# Mus musculus Cdh4 – Cadherin-4 [P39038]

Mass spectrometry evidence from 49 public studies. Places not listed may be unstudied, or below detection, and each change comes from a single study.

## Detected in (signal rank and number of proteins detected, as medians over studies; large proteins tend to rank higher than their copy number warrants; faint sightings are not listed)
• cerebrospinal fluid  #460 of 1500 (6 studies, 7 to 770)
• blood plasma  #1400 of 2400 (1 study)
• embryonic cerebral cortex  #2600 of 6200 (2 studies, 1700 to 3600)
• cerebellum  #3000 of 6200 (4 studies, 670 to 4000)
• CLU177 cells  #2600 of 4100 (1 study)
• brain  #3500 of 6900 (11 studies, middle half 3300 to 4300)
• retina  #3800 of 7700 (1 study)
• cortical cultures  #2900 of 4200 (1 study)
• cerebral cortex  #3900 of 7200 (3 studies, 2900 to 5000)
• hypothalamus  #3800 of 6700 (4 studies, 3400 to 4500)
• cortical neurons  #4200 of 7700 (2 studies, 2600 to 5800)
• thalamus  #4600 of 8800 (1 study)
• striatum  #4500 of 8300 (2 studies, 3700 to 5200)
• hippocampal neurons  #4200 of 7300 (2 studies, 4200 to 4300)
• hippocampus  #4300 of 7300 (4 studies, 2000 to 4600)
• thymus  #5000 of 7900 (2 studies, 4700 to 5300)
• kidney  #4700 of 6800 (1 study)
• primary neurons  #6300 of 9200 (1 study)

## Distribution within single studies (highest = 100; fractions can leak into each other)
• fractions of neural stem cells: nucleus 100, whole 30, cytosol 16

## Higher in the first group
• 24 h urine collections from adult LRP2(fl/fl);apoE-Cre mice | proximal tubule megalin deletion vs Cre-negative control, before cardiac arrest and CPR | 16-fold (n=2)

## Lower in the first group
• brain of C57BL/6J mice | 4 weeks vs 1 week of age | 2.1-fold (n=9)

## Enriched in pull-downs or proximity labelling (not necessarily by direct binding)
• biotin-labeled proteins enriched from mouse cerebellum after in vivo photo-proximity labeling with GRID2 nanobody Nb381-DBF and labeling reagent 3 (Hyd-PEG4-dBt) | light irradiation (100 mA) vs no light | 2.1-fold (n=2)
• primary hippocampal neurons from wild-type neonatal mice cultured to DIV12, biotinylated by antibody-guided proximity labeling | anti-IgLON5 antibody-induced IgLON5 cluster proximity labeling vs control IgG labeling | 4.8-fold (n=4)

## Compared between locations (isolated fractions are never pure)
• Mus musculus | brain capillary fraction vs whole brain lysate | quantified only in whole brain (n=4)
• mouse neural stem cells | nucleus vs whole cell input | 3.2-fold higher (n=4)
• mouse neural stem cells | nucleus vs cytosol | 5.4-fold higher (n=4)